# Os08g0562600 Os08g0562600 protein in Oryza sativa

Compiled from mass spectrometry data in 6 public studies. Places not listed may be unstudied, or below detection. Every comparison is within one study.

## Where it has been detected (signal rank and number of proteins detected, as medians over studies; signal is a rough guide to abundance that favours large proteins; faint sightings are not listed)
- leaf [rank 1600 of 7700 (4 studies, 600 to 3700)]
- shoot (Oryza sativa with Rhizoctonia solani) [rank 1700 of 4300 (1 study)]
- shoot [rank 1800 of 4300 (1 study)]
- seedling [rank 1900 of 4200 (1 study)]
- seed [rank 3900 of 6000 (1 study)]

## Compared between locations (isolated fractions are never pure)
- seed vs leaf — Oryza sativa — 3.2-fold lower (n=3)